Title: TG 12:0_16:1_18:2

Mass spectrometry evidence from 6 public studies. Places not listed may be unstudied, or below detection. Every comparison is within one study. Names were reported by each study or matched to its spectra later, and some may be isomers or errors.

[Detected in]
* MIA PaCa-2 cells (Homo sapiens); 1 study
* PANC-1 cells (Homo sapiens); 1 study
* white adipose tissue (Homo sapiens); 1 study
* eye (Mus musculus); 1 study
* kidney (Mus musculus); 1 study
* white adipose tissue (Mus musculus); 1 study
* blood plasma (Mus musculus); 1 study
* liver (Mus musculus); 1 study
* liver tumor (Mus musculus); 1 study

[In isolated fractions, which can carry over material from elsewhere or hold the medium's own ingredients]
* heart, mitochondria (Mus musculus); 1 study